## Proteome of human gingival crevicular fluid from parents with and without periodontitis and their offspring [1-409 of 2457]

Gingival crevicular fluid is the exudate that seeps from the gingival sulcus between tooth and gum. It derives from serum and carries proteins from host immune cells, gum epithelium and the subgingival bacterial biofilm. Fluid was collected from parents with periodontitis, periodontally healthy parents, and the children of both groups. The pooled profile searched both human proteins and oral microbiome proteins.

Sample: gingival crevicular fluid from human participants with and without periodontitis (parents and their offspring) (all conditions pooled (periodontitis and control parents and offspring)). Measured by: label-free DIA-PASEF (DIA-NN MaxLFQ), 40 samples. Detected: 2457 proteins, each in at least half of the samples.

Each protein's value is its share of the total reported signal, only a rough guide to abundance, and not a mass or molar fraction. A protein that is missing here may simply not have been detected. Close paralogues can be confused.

| symbol | name | share (%) | found in |
| --- | --- | --- | --- |
| HBB | Hemoglobin subunit beta | 3.3 | 40/40 |
| ALB | Albumin | 2.9 | 40/40 |
| IGHG1 | Immunoglobulin heavy constant gamma 1 | 2.6 | 40/40 |
| TF | Serotransferrin | 2 | 40/40 |
| ACTB/ACTG1 | Actin, cytoplasmic 1 | 1.9 | 40/40 |
| H4C1 | Histone H4 | 1.8 | 40/40 |
| KRT6B | Keratin, type II cytoskeletal 6B | 1.7 | 40/40 |
| HBA1 | Hemoglobin subunit alpha | 1.7 | 40/40 |
| S100A8 | Protein S100-A8 | 1.6 | 40/40 |
| S100A9 | Protein S100-A9 | 1.6 | 40/40 |
| KRT6A | Keratin, type II cytoskeletal 6A | 1.3 | 40/40 |
| H2BC12/H2BC12L/H2BC5/… | Histone H2B type 1-K | 1.2 | 40/40 |
| IGLC2/IGLC3 | Immunoglobulin lambda constant 2 | 1.1 | 39/40 |
| IGHA1 | Immunoglobulin heavy constant alpha 1 | 1.1 | 40/40 |
| KRT13 | Keratin, type I cytoskeletal 13 | 1.1 | 40/40 |
| LTF | Lactotransferrin | 1 | 40/40 |
| H2AC21 | Histone H2A type 2-B | 0.99 | 40/40 |
| KRT5 | Keratin, type II cytoskeletal 5 | 0.92 | 40/40 |
| A2M | Alpha-2-macroglobulin | 0.91 | 40/40 |
| APOA2 | Apolipoprotein A-II | 0.85 | 37/40 |
| H1-4 | Histone H1.4 | 0.83 | 40/40 |
| GAPDH | Glyceraldehyde-3-phosphate dehydrogenase | 0.81 | 40/40 |
| KRT16 | Keratin, type I cytoskeletal 16 | 0.79 | 40/40 |
| IGKV3D-11/IGKV3-11 | Immunoglobulin kappa variable 3D-11 | 0.77 | 40/40 |
| LYZ | Lysozyme C | 0.72 | 40/40 |
| ANXA1 | Annexin A1 | 0.7 | 40/40 |
| SERPINA1 | Alpha-1-antitrypsin | 0.69 | 40/40 |
| HPX | Hemopexin | 0.69 | 40/40 |
| APOA1 | Apolipoprotein A-I | 0.67 | 40/40 |
| IGLL5 | Immunoglobulin lambda-like polypeptide 5 | 0.64 | 40/40 |
| C3 | Complement C3 | 0.64 | 40/40 |
| CTSG | Cathepsin G | 0.64 | 40/40 |
| VIM | Vimentin | 0.62 | 40/40 |
| TTR | Transthyretin | 0.62 | 40/40 |
| HP | Haptoglobin | 0.6 | 40/40 |
| IGHG4 | Immunoglobulin heavy constant gamma 4 | 0.6 | 40/40 |
| SPRR3 | Small proline-rich protein 3 | 0.58 | 40/40 |
| FGB | Fibrinogen beta chain | 0.54 | 40/40 |
| MPO | Myeloperoxidase | 0.52 | 40/40 |
| CSTB | Cystatin-B | 0.45 | 40/40 |
| FGA | Fibrinogen alpha chain | 0.44 | 40/40 |
| KRT4 | Keratin, type II cytoskeletal 4 | 0.44 | 40/40 |
| PFN1 | Profilin-1 | 0.42 | 40/40 |
| EEF1A1/EEF1A1P5 | Elongation factor 1-alpha 1 | 0.42 | 40/40 |
| FGG | Fibrinogen gamma chain | 0.41 | 40/40 |
| KRT1 | Keratin, type II cytoskeletal 1 | 0.4 | 40/40 |
| PKM | Pyruvate kinase PKM | 0.39 | 40/40 |
| CA1 | Carbonic anhydrase 1 | 0.39 | 40/40 |
| KRT14 | Keratin, type I cytoskeletal 14 | 0.38 | 40/40 |
| KRT76 | Keratin, type II cytoskeletal 2 oral | 0.37 | 40/40 |
| TKT | Transketolase | 0.34 | 40/40 |
| HSPB1 | Heat shock protein beta-1 | 0.34 | 40/40 |
| KRT9 | Keratin, type I cytoskeletal 9 | 0.33 | 40/40 |
| AZU1 | Azurocidin | 0.32 | 40/40 |
| IGHM | Immunoglobulin heavy constant mu | 0.31 | 40/40 |
| ENO1 | Alpha-enolase | 0.3 | 40/40 |
| ORM1 | Alpha-1-acid glycoprotein 1 | 0.3 | 40/40 |
| GC | Vitamin D-binding protein | 0.3 | 40/40 |
| H1-5 | Histone H1.5 | 0.29 | 40/40 |
| HSPA5 | Endoplasmic reticulum chaperone BiP | 0.29 | 40/40 |
| HSPA8 | Heat shock cognate 71 kDa protein | 0.28 | 40/40 |
| UBB/UBC/RPS27A/… | Polyubiquitin-B | 0.26 | 40/40 |
| APOB | Apolipoprotein B-100 | 0.25 | 40/40 |
| APOH | Beta-2-glycoprotein 1 | 0.25 | 40/40 |
| IGKV3-20 | Immunoglobulin kappa variable 3-20 | 0.25 | 40/40 |
| GSN | Gelsolin | 0.25 | 40/40 |
| PGK1 | Phosphoglycerate kinase 1 | 0.24 | 40/40 |
| KNG1 | Kininogen-1 | 0.24 | 40/40 |
| CFL1 | Cofilin-1 | 0.24 | 40/40 |
| ANXA3 | Annexin A3 | 0.23 | 40/40 |
| HBD | Hemoglobin subunit delta | 0.23 | 40/40 |
| PRDX5 | Peroxiredoxin-5, mitochondrial | 0.23 | 40/40 |
| TUBA4A | Tubulin alpha-4A chain | 0.23 | 40/40 |
| LDHA | L-lactate dehydrogenase A chain | 0.23 | 40/40 |
| APOC3 | Apolipoprotein C-III | 0.23 | 40/40 |
| LCP1 | Plastin-2 | 0.22 | 40/40 |
| PPIA | Peptidyl-prolyl cis-trans isomerase A | 0.22 | 40/40 |
| SERPINB1 | Leukocyte elastase inhibitor | 0.22 | 40/40 |
| ITIH2 | Inter-alpha-trypsin inhibitor heavy chain H2 | 0.22 | 40/40 |
| TPI1 | Triosephosphate isomerase | 0.22 | 40/40 |
| CRNN | Cornulin | 0.21 | 40/40 |
| AGT | Angiotensinogen | 0.21 | 40/40 |
| TXN | Thioredoxin | 0.21 | 40/40 |
| HSPA1A/HSPA1B | Heat shock 70 kDa protein 1A | 0.21 | 40/40 |
| PRTN3 | Myeloblastin | 0.21 | 40/40 |
| TUBB | Tubulin beta chain | 0.21 | 40/40 |
| MMP9 | Matrix metalloproteinase-9 | 0.21 | 40/40 |
| ITIH4 | Inter-alpha-trypsin inhibitor heavy chain H4 | 0.2 | 40/40 |
| CP | Ceruloplasmin | 0.2 | 40/40 |
| ALDOA | Fructose-bisphosphate aldolase A | 0.2 | 40/40 |
| Y-FGCZCont00261 |  | 0.2 | 40/40 |
| C4A | Complement C4-A | 0.2 | 40/40 |
| ANXA2 | Annexin A2 | 0.2 | 40/40 |
| AHSG | Alpha-2-HS-glycoprotein | 0.19 | 40/40 |
| GCA | Grancalcin | 0.19 | 40/40 |
| S100P | Protein S100-P | 0.19 | 40/40 |
| GSTP1 | Glutathione S-transferase P | 0.19 | 40/40 |
| PGAM1 | Phosphoglycerate mutase 1 | 0.19 | 40/40 |
| PRDX1 | Peroxiredoxin-1 | 0.19 | 40/40 |
| CSTA | Cystatin-A | 0.18 | 40/40 |
| A1BG | Alpha-1B-glycoprotein | 0.18 | 40/40 |
| MYL6 | Myosin light polypeptide 6 | 0.18 | 40/40 |
| CAT | Catalase | 0.18 | 40/40 |
| AMY1A |  | 0.18 | 40/40 |
| CLU | Clusterin | 0.17 | 40/40 |
| MYH9 | Myosin-9 | 0.17 | 40/40 |
| LCN2 | Neutrophil gelatinase-associated lipocalin | 0.17 | 40/40 |
| GNAI2 | Guanine nucleotide-binding protein G(i) subunit alpha-2 | 0.17 | 40/40 |
| YWHAZ | 14-3-3 protein zeta/delta | 0.17 | 40/40 |
| ACTN4 | Alpha-actinin-4 | 0.17 | 40/40 |
| KRT19 | Keratin, type I cytoskeletal 19 | 0.16 | 40/40 |
| MYL12B/MYL12A | Myosin regulatory light chain 12B | 0.16 | 40/40 |
| SERPING1 | Plasma protease C1 inhibitor | 0.16 | 40/40 |
| YWHAB | 14-3-3 protein beta/alpha | 0.16 | 40/40 |
| ARHGDIB | Rho GDP-dissociation inhibitor 2 | 0.16 | 40/40 |
| PGD | 6-phosphogluconate dehydrogenase, decarboxylating | 0.16 | 40/40 |
| SERPIND1 | Heparin cofactor 2 | 0.16 | 40/40 |
| GPI | Glucose-6-phosphate isomerase | 0.15 | 40/40 |
| MSN | Moesin | 0.15 | 40/40 |
| SLC4A1 | Band 3 anion transport protein | 0.15 | 40/40 |
| EEF2 | Elongation factor 2 | 0.15 | 40/40 |
| SERPINB5 | Serpin B5 | 0.15 | 40/40 |
| BPI | Bactericidal permeability-increasing protein | 0.14 | 40/40 |
| CFB | Complement factor B | 0.14 | 40/40 |
| CAP1 | Adenylyl cyclase-associated protein 1 | 0.14 | 40/40 |
| KRT10 | Keratin, type I cytoskeletal 10 | 0.14 | 40/40 |
| HBG1/HBG2 | Hemoglobin subunit gamma-1 | 0.14 | 40/40 |
| APOA4 | Apolipoprotein A-IV | 0.14 | 40/40 |
| TALDO1 | Transaldolase | 0.14 | 40/40 |
| P4HB | Protein disulfide-isomerase | 0.14 | 40/40 |
| PRDX6 | Peroxiredoxin-6 | 0.14 | 40/40 |
| WDR1 | WD repeat-containing protein 1 | 0.14 | 40/40 |
| CAPZA1 | F-actin-capping protein subunit alpha-1 | 0.14 | 40/40 |
| ATP5F1B | ATP synthase F(1) complex subunit beta, mitochondrial | 0.14 | 40/40 |
| PRDX2 | Peroxiredoxin-2 | 0.14 | 40/40 |
| CFH | Complement factor H | 0.13 | 40/40 |
| MDH1 | Malate dehydrogenase, cytoplasmic | 0.13 | 40/40 |
| HSP90AA1 | Heat shock protein HSP 90-alpha | 0.13 | 40/40 |
| IL1RN | Interleukin-1 receptor antagonist protein | 0.13 | 40/40 |
| IGHG2 | Immunoglobulin heavy constant gamma 2 | 0.13 | 40/40 |
| S100A12 | Protein S100-A12 | 0.13 | 37/40 |
| SERPINA3 | Alpha-1-antichymotrypsin | 0.13 | 40/40 |
| FABP5 | Fatty acid-binding protein 5 | 0.13 | 36/40 |
| CORO1A | Coronin-1A | 0.13 | 40/40 |
| IGKC | Immunoglobulin kappa constant | 0.13 | 40/40 |
| GDI2 | Rab GDP dissociation inhibitor beta | 0.13 | 40/40 |
| CAMP | Cathelicidin antimicrobial peptide | 0.13 | 39/40 |
| CALML3 | Calmodulin-like protein 3 | 0.13 | 40/40 |
| JCHAIN | Immunoglobulin J chain | 0.12 | 40/40 |
| LRG1 | Leucine-rich alpha-2-glycoprotein | 0.12 | 40/40 |
| VTN | Vitronectin | 0.12 | 40/40 |
| RAC2 | Ras-related C3 botulinum toxin substrate 2 | 0.12 | 40/40 |
| GSTO1 | Glutathione S-transferase omega-1 | 0.12 | 40/40 |
| KRT17 | Keratin, type I cytoskeletal 17 | 0.12 | 40/40 |
| LDHB | L-lactate dehydrogenase B chain | 0.12 | 40/40 |
| PSME1 | Proteasome activator complex subunit 1 | 0.11 | 40/40 |
| SERPINF2 | Alpha-2-antiplasmin | 0.11 | 40/40 |
| IGKV2-28/IGKV2D-28 | Immunoglobulin kappa variable 2-28 | 0.11 | 40/40 |
| ITGB2 | Integrin beta-2 | 0.11 | 40/40 |
| FLNA | Filamin-A | 0.11 | 40/40 |
| SFN | 14-3-3 protein sigma | 0.11 | 39/40 |
| FN1 | Fibronectin | 0.11 | 40/40 |
| ANXA5 | Annexin A5 | 0.11 | 40/40 |
| ITIH1 | Inter-alpha-trypsin inhibitor heavy chain H1 | 0.11 | 40/40 |
| LGALS7 | Galectin-7 | 0.1 | 40/40 |
| IGLV1-47 | Immunoglobulin lambda variable 1-47 | 0.1 | 40/40 |
| AZGP1 | Zinc-alpha-2-glycoprotein | 0.1 | 40/40 |
| DSP | Desmoplakin | 0.099 | 40/40 |
| NAMPT | Nicotinamide phosphoribosyltransferase | 0.098 | 40/40 |
| S100A11 | Protein S100-A11 | 0.098 | 40/40 |
| HNRNPA2B1 | Heterogeneous nuclear ribonucleoproteins A2/B1 | 0.097 | 40/40 |
| MUC7 | Mucin-7 | 0.095 | 39/40 |
| CMPK1 | UMP-CMP kinase | 0.095 | 40/40 |
| CLIC1 | Chloride intracellular channel protein 1 | 0.094 | 40/40 |
| C9 | Complement component C9 | 0.092 | 40/40 |
| CST4 | Cystatin-S | 0.091 | 40/40 |
| PYGL | Glycogen phosphorylase, liver form | 0.091 | 40/40 |
| MNDA | Myeloid cell nuclear differentiation antigen | 0.09 | 40/40 |
| PON1 | Serum paraoxonase/arylesterase 1 | 0.09 | 40/40 |
| CAPG | Macrophage-capping protein | 0.089 | 40/40 |
| HSP90AB1 | Heat shock protein HSP 90-beta | 0.087 | 40/40 |
| APOC1 | Apolipoprotein C-I | 0.087 | 40/40 |
| RAB1B | Ras-related protein Rab-1B | 0.087 | 40/40 |
| ITGAM | Integrin alpha-M | 0.087 | 40/40 |
| ARPC5 | Actin-related protein 2/3 complex subunit 5 | 0.085 | 40/40 |
| STOM | Stomatin | 0.084 | 40/40 |
| LGALS3 | Galectin-3 | 0.084 | 40/40 |
| PDIA3 | Protein disulfide-isomerase A3 | 0.083 | 40/40 |
| SERPINC1 | Antithrombin-III | 0.082 | 40/40 |
| RAN | GTP-binding nuclear protein Ran | 0.082 | 40/40 |
| RNASE3 | Eosinophil cationic protein | 0.082 | 40/40 |
| APOE | Apolipoprotein E | 0.081 | 40/40 |
| ANXA6 | Annexin A6 | 0.081 | 40/40 |
| SERPINB3 | Serpin B3 | 0.081 | 40/40 |
| G6PD | Glucose-6-phosphate 1-dehydrogenase | 0.081 | 40/40 |
| APOD | Apolipoprotein D | 0.08 | 40/40 |
| APOC2 | Apolipoprotein C-II | 0.079 | 40/40 |
| TUBA1B/TUBA1A | Tubulin alpha-1B chain | 0.079 | 40/40 |
| LTA4H | Leukotriene A-4 hydrolase | 0.078 | 40/40 |
| TRAP1 | Heat shock protein 75 kDa, mitochondrial | 0.076 | 40/40 |
| CALR | Calreticulin | 0.076 | 40/40 |
| HSP90B1 | Endoplasmin | 0.075 | 40/40 |
| YWHAE | 14-3-3 protein epsilon | 0.075 | 40/40 |
| AFM | Afamin | 0.075 | 40/40 |
| PIP | Prolactin-inducible protein | 0.075 | 40/40 |
| IGHV3-7 | Immunoglobulin heavy variable 3-7 | 0.075 | 40/40 |
| TYMP | Thymidine phosphorylase | 0.074 | 40/40 |
| HRG | Histidine-rich glycoprotein | 0.074 | 40/40 |
| PLG | Plasminogen | 0.073 | 40/40 |
| CALM1/CALM2/CALM3 | Calmodulin-1 | 0.073 | 40/40 |
| NAGK | N-acetyl-D-glucosamine kinase | 0.072 | 40/40 |
| ACTR3 | Actin-related protein 3 | 0.071 | 40/40 |
| IGHV6-1 | Immunoglobulin heavy variable 6-1 | 0.069 | 40/40 |
| PROS1 | Vitamin K-dependent protein S | 0.068 | 40/40 |
| ARHGAP1 | Rho GTPase-activating protein 1 | 0.068 | 40/40 |
| EIF4A1 | Eukaryotic initiation factor 4A-I | 0.067 | 40/40 |
| RNH1 | Ribonuclease inhibitor | 0.067 | 40/40 |
| VCP | Transitional endoplasmic reticulum ATPase | 0.067 | 40/40 |
| Y-FGCZCont00354 |  | 0.067 | 40/40 |
| ATP5F1A | ATP synthase F(1) complex subunit alpha, mitochondrial | 0.066 | 40/40 |
| CEACAM8 | Cell adhesion molecule CEACAM8 | 0.065 | 40/40 |
| JUP | Junction plakoglobin | 0.065 | 40/40 |
| RAB7A | Ras-related protein Rab-7a | 0.064 | 40/40 |
| BASP1 | Brain acid soluble protein 1 | 0.062 | 40/40 |
| ARPC2 | Actin-related protein 2/3 complex subunit 2 | 0.062 | 40/40 |
| HMGB2 | High mobility group protein B2 | 0.062 | 40/40 |
| APCS | Serum amyloid P-component | 0.061 | 40/40 |
| CBR1 | Carbonyl reductase [NADPH] 1 | 0.061 | 40/40 |
| IGKV4-1 | Immunoglobulin kappa variable 4-1 | 0.061 | 40/40 |
| CLTC | Clathrin heavy chain 1 | 0.06 | 40/40 |
| SOD1 | Superoxide dismutase [Cu-Zn] | 0.06 | 40/40 |
| PKP1 | Plakophilin-1 | 0.06 | 40/40 |
| EZR | Ezrin | 0.059 | 40/40 |
| C1S | Complement C1s subcomponent | 0.059 | 40/40 |
| BPIFA2 | BPI fold-containing family A member 2 | 0.059 | 40/40 |
| KRT2 | Keratin, type II cytoskeletal 2 epidermal | 0.059 | 40/40 |
| TGM3 | Protein-glutamine gamma-glutamyltransferase E | 0.058 | 40/40 |
| F2 | Prothrombin | 0.058 | 40/40 |
| LMNA | Prelamin-A/C | 0.058 | 40/40 |
| GLUL | Glutamine synthetase | 0.057 | 40/40 |
| ALOX5AP | Arachidonate 5-lipoxygenase-activating protein | 0.057 | 35/40 |
| TAGLN2 | Transgelin-2 | 0.057 | 40/40 |
| ARPC1B | Actin-related protein 2/3 complex subunit 1B | 0.056 | 40/40 |
| H2AZ1/H2AZ2 | Histone H2A.Z | 0.056 | 40/40 |
| KRT78 | Keratin, type II cytoskeletal 78 | 0.056 | 40/40 |
| TLN1 | Talin-1 | 0.056 | 40/40 |
| MUC5B | Mucin-5B | 0.055 | 40/40 |
| Y-FGCZCont00257 |  | 0.055 | 40/40 |
| MVP | Major vault protein | 0.055 | 40/40 |
| PADI4 | Protein-arginine deiminase type-4 | 0.055 | 40/40 |
| CA2 | Carbonic anhydrase 2 | 0.054 | 40/40 |
| BLVRB | Flavin reductase (NADPH) | 0.054 | 40/40 |
| ARHGDIA | Rho GDP-dissociation inhibitor 1 | 0.053 | 40/40 |
| IGHA2 | Immunoglobulin heavy constant alpha 2 | 0.053 | 40/40 |
| ARPC4 | Actin-related protein 2/3 complex subunit 4 | 0.052 | 40/40 |
| CAPN1 | Calpain-1 catalytic subunit | 0.052 | 40/40 |
| RPS12 | Small ribosomal subunit protein eS12 | 0.052 | 40/40 |
| RAB27A | Ras-related protein Rab-27A | 0.052 | 40/40 |
| UBE2N | Ubiquitin-conjugating enzyme E2 N | 0.052 | 40/40 |
| PRDX3 | Thioredoxin-dependent peroxide reductase, mitochondrial | 0.051 | 40/40 |
| PDLIM1 | PDZ and LIM domain protein 1 | 0.051 | 39/40 |
| IVL | Involucrin | 0.051 | 40/40 |
| NCF4 | Neutrophil cytosol factor 4 | 0.05 | 40/40 |
| LUM | Lumican | 0.05 | 40/40 |
| PGLS | 6-phosphogluconolactonase | 0.05 | 40/40 |
| PDCD6IP | Programmed cell death 6-interacting protein | 0.05 | 40/40 |
| C1QC | Complement C1q subcomponent subunit C | 0.049 | 40/40 |
| HSPE1 | 10 kDa heat shock protein, mitochondrial | 0.049 | 40/40 |
| CTSD | Cathepsin D | 0.048 | 40/40 |
| ADSS2 | Adenylosuccinate synthetase isozyme 2 | 0.048 | 40/40 |
| SUMO2 | Small ubiquitin-related modifier 2 | 0.048 | 40/40 |
| PPL | Periplakin | 0.047 | 40/40 |
| VCL | Vinculin | 0.047 | 40/40 |
| APMAP | Adipocyte plasma membrane-associated protein | 0.047 | 40/40 |
| S100A14 | Protein S100-A14 | 0.047 | 40/40 |
| EEF1G | Elongation factor 1-gamma | 0.047 | 40/40 |
| AHCY | Adenosylhomocysteinase | 0.046 | 40/40 |
| ANXA11 | Annexin A11 | 0.046 | 40/40 |
| YWHAG | 14-3-3 protein gamma | 0.045 | 40/40 |
| MDH2 | Malate dehydrogenase, mitochondrial | 0.045 | 40/40 |
| NHERF1 | Na(+)/H(+) exchange regulatory cofactor NHE-RF1 | 0.045 | 40/40 |
| RPS9 | Small ribosomal subunit protein uS4 | 0.045 | 40/40 |
| RPLP2 | Large ribosomal subunit protein P2 | 0.045 | 40/40 |
| RAP1B/RAP1A | Ras-related protein Rap-1b | 0.045 | 40/40 |
| RPL27A | Large ribosomal subunit protein uL15 | 0.045 | 40/40 |
| DSG3 | Desmoglein-3 | 0.045 | 40/40 |
| EFHD2 | EF-hand domain-containing protein D2 | 0.045 | 40/40 |
| RPS19 | Small ribosomal subunit protein eS19 | 0.044 | 40/40 |
| IGLV3-9 | Immunoglobulin lambda variable 3-9 | 0.044 | 40/40 |
| RPS18 | Small ribosomal subunit protein uS13 | 0.044 | 40/40 |
| Glyceraldehyde-3-phosphate | Glyceraldehyde-3-phosphate | 0.044 | 40/40 |
| MMP8 | Neutrophil collagenase | 0.044 | 40/40 |
| ERO1A | ERO1-like protein alpha | 0.044 | 40/40 |
| VAT1 | Synaptic vesicle membrane protein VAT-1 homolog | 0.044 | 40/40 |
| IGKV3D-15 | Immunoglobulin kappa variable 3D-15 | 0.043 | 40/40 |
| TGM1 | Protein-glutamine gamma-glutamyltransferase K | 0.043 | 40/40 |
| ANXA8L1 | Annexin A8-like protein 1 | 0.043 | 40/40 |
| ECM1 | Extracellular matrix protein 1 | 0.043 | 40/40 |
| UBE2V1 | Ubiquitin-conjugating enzyme E2 variant 1 | 0.043 | 40/40 |
| NPEPPS | Puromycin-sensitive aminopeptidase | 0.042 | 40/40 |
| ACTN1 | Alpha-actinin-1 | 0.042 | 40/40 |
| APRT | Adenine phosphoribosyltransferase | 0.042 | 40/40 |
| ZG16B | Pancreatic adenocarcinoma up-regulated factor | 0.042 | 40/40 |
| PPP2CA | Serine/threonine-protein phosphatase 2A catalytic subunit alpha isoform | 0.042 | 40/40 |
| CLIC3 | Chloride intracellular channel protein 3 | 0.041 | 40/40 |
| IGLV7-43 | Immunoglobulin lambda variable 7-43 | 0.041 | 40/40 |
| PPIB | Peptidyl-prolyl cis-trans isomerase B | 0.041 | 40/40 |
| RAB11B | Ras-related protein Rab-11B | 0.041 | 40/40 |
| UGP2 | UTP--glucose-1-phosphate uridylyltransferase | 0.041 | 40/40 |
| PSMB1 | Proteasome subunit beta type-1 | 0.041 | 40/40 |
| LASP1 | LIM and SH3 domain protein 1 | 0.04 | 40/40 |
| IGHV5-51 | Immunoglobulin heavy variable 5-51 | 0.04 | 40/40 |
| IGHV3-49 | Immunoglobulin heavy variable 3-49 | 0.04 | 40/40 |
| TUFM | Elongation factor Tu, mitochondrial | 0.04 | 40/40 |
| RPS25 | Small ribosomal subunit protein eS25 | 0.04 | 40/40 |
| GCLC | Glutamate--cysteine ligase catalytic subunit | 0.04 | 40/40 |
| KRT3 | Keratin, type II cytoskeletal 3 | 0.04 | 40/40 |
| C5 | Complement C5 | 0.04 | 40/40 |
| DBNL | Drebrin-like protein | 0.039 | 40/40 |
| UBA1 | Ubiquitin-like modifier-activating enzyme 1 | 0.039 | 40/40 |
| VASP | Vasodilator-stimulated phosphoprotein | 0.039 | 40/40 |
| VPS26A | Vacuolar protein sorting-associated protein 26A | 0.039 | 40/40 |
| ALDH9A1 | 4-trimethylaminobutyraldehyde dehydrogenase | 0.039 | 40/40 |
| SERPINF1 | Pigment epithelium-derived factor | 0.039 | 40/40 |
| CS | Citrate synthase, mitochondrial | 0.038 | 40/40 |
| HNRNPH1 | Heterogeneous nuclear ribonucleoprotein H | 0.038 | 40/40 |
| C6 | Complement component C6 | 0.038 | 40/40 |
| C4BPA | C4b-binding protein alpha chain | 0.038 | 40/40 |
| APOL1 | Apolipoprotein L1 | 0.038 | 40/40 |
| IQGAP1 | Ras GTPase-activating-like protein IQGAP1 | 0.037 | 40/40 |
| AK2 | Adenylate kinase 2, mitochondrial | 0.037 | 40/40 |
| ERP29 | Endoplasmic reticulum resident protein 29 | 0.037 | 40/40 |
| SULT2B1 | Sulfotransferase 2B1 | 0.037 | 37/40 |
| MTPN | Myotrophin | 0.037 | 40/40 |
| EVPL | Envoplakin | 0.037 | 40/40 |
| PIGR | Polymeric immunoglobulin receptor | 0.037 | 40/40 |
| PSMA7 | Proteasome subunit alpha type-7 | 0.036 | 40/40 |
| AHNAK | Neuroblast differentiation-associated protein AHNAK | 0.036 | 40/40 |
| PADI2 | Protein-arginine deiminase type-2 | 0.036 | 40/40 |
| GBP6 | Guanylate-binding protein 6 | 0.036 | 40/40 |
| PLS3 | Plastin-3 | 0.035 | 40/40 |
| ALDOC | Fructose-bisphosphate aldolase C | 0.035 | 40/40 |
| UCHL3 | Ubiquitin carboxyl-terminal hydrolase isozyme L3 | 0.035 | 40/40 |
| RPL7 | Large ribosomal subunit protein uL30 | 0.035 | 40/40 |
| RPL6 | Large ribosomal subunit protein eL6 | 0.034 | 40/40 |
| TXNDC17 | Thioredoxin domain-containing protein 17 | 0.034 | 40/40 |
| PEBP1 | Phosphatidylethanolamine-binding protein 1 | 0.034 | 40/40 |
| IGHV3-15 | Immunoglobulin heavy variable 3-15 | 0.034 | 40/40 |
| GMFG | Glia maturation factor gamma | 0.034 | 40/40 |
| SERPINA4 | Kallistatin | 0.034 | 40/40 |
| NCF2 | Neutrophil cytosol factor 2 | 0.034 | 40/40 |
| KPNB1 | Importin subunit beta-1 | 0.034 | 40/40 |
| REPS1 | RalBP1-associated Eps domain-containing protein 1 | 0.034 | 40/40 |
| SOD2 | Superoxide dismutase [Mn], mitochondrial | 0.034 | 40/40 |
| PTPRC | Receptor-type tyrosine-protein phosphatase C | 0.034 | 40/40 |
| IGFALS | Insulin-like growth factor-binding protein complex acid labile subunit | 0.033 | 40/40 |
| SCEL | Sciellin | 0.033 | 40/40 |
| CPN2 | Carboxypeptidase N subunit 2 | 0.033 | 40/40 |
| RP2 | Protein XRP2 | 0.033 | 40/40 |
| B2M | Beta-2-microglobulin | 0.033 | 40/40 |
| GNB1/GNB2 | Guanine nucleotide-binding protein G(I)/G(S)/G(T) subunit beta-1 | 0.033 | 40/40 |
| YWHAQ | 14-3-3 protein theta | 0.033 | 40/40 |
| CPNE3 | Copine-3 | 0.032 | 40/40 |
| EEF1B2 | Elongation factor 1-beta | 0.032 | 40/40 |
| CCT6A | T-complex protein 1 subunit zeta | 0.032 | 40/40 |
| PLIN3 | Perilipin-3 | 0.032 | 40/40 |
| COTL1 | Coactosin-like protein | 0.032 | 40/40 |
| SERPINB4 | Serpin B4 | 0.032 | 40/40 |
| TBCA | Tubulin-specific chaperone A | 0.032 | 40/40 |
| CAND1 | Cullin-associated NEDD8-dissociated protein 1 | 0.032 | 40/40 |
| AP1M1 | AP-1 complex subunit mu-1 | 0.032 | 40/40 |
| CAPZB | F-actin-capping protein subunit beta | 0.032 | 40/40 |
| RPS8 | Small ribosomal subunit protein eS8 | 0.032 | 40/40 |
| CCT8 | T-complex protein 1 subunit theta | 0.031 | 40/40 |
| ESD | S-formylglutathione hydrolase | 0.031 | 40/40 |
| EEF1D | Elongation factor 1-delta | 0.031 | 40/40 |
| CNN2 | Calponin-2 | 0.031 | 40/40 |
| C2 | Complement C2 | 0.031 | 40/40 |
| DSC2 | Desmocollin-2 | 0.031 | 40/40 |
| SERPINA6 | Corticosteroid-binding globulin | 0.031 | 40/40 |
| CFI | Complement factor I | 0.031 | 40/40 |
| ASS1 | Argininosuccinate synthase | 0.031 | 40/40 |
| PDIA6 | Protein disulfide-isomerase A6 | 0.031 | 40/40 |
| IL36G | Interleukin-36 gamma | 0.031 | 40/40 |
| CYRIB | CYFIP-related Rac1 interactor B | 0.03 | 40/40 |
| SUB1 | Activated RNA polymerase II transcriptional coactivator p15 | 0.03 | 40/40 |
| RHOG | Rho-related GTP-binding protein RhoG | 0.03 | 40/40 |
| RPSA | Small ribosomal subunit protein uS2 | 0.03 | 40/40 |
| ADIRF | Adipogenesis regulatory factor | 0.03 | 38/40 |
| VDAC2 | Non-selective voltage-gated ion channel VDAC2 | 0.03 | 40/40 |
| TCP1 | T-complex protein 1 subunit alpha | 0.03 | 40/40 |
| CTSB | Cathepsin B | 0.029 | 40/40 |
| PTPN6 | Tyrosine-protein phosphatase non-receptor type 6 | 0.029 | 40/40 |
| PLEC | Plectin | 0.029 | 40/40 |
| CRABP2 | Cellular retinoic acid-binding protein 2 | 0.029 | 40/40 |
| CANX | Calnexin | 0.029 | 40/40 |
| NCF1B/NCF1 | Putative neutrophil cytosol factor 1B | 0.029 | 40/40 |
| ARG1 | Arginase-1 | 0.029 | 40/40 |
| PYCARD | Apoptosis-associated speck-like protein containing a CARD | 0.029 | 40/40 |
| RAB5B | Ras-related protein Rab-5B | 0.029 | 40/40 |
| YWHAH | 14-3-3 protein eta | 0.029 | 40/40 |
| AKR1A1 | Aldo-keto reductase family 1 member A1 | 0.029 | 40/40 |
| MACROH2A1 | Core histone macro-H2A.1 | 0.029 | 40/40 |
| MAPK1 | Mitogen-activated protein kinase 1 | 0.029 | 40/40 |
| LMNB1 | Lamin-B1 | 0.029 | 40/40 |
| MYO1F | Unconventional myosin-If | 0.029 | 40/40 |
| PCBP1 | Poly(rC)-binding protein 1 | 0.028 | 40/40 |
| CD47 | Leukocyte surface antigen CD47 | 0.028 | 40/40 |
| KLKB1 | Plasma kallikrein | 0.028 | 40/40 |

Plasma proteins rank near the top, including albumin, transferrin, immunoglobulins, apolipoproteins and fibrinogen, alongside neutrophil products such as S100A8/S100A9, myeloperoxidase, cathepsin G and lactotransferrin. Keratins typical of oral epithelium (KRT4, KRT13, KRT5/6) and small proline-rich protein 3 reflect the gum lining. The high hemoglobin and carbonic anhydrase 1 point to red cells, which may come from bleeding during sampling.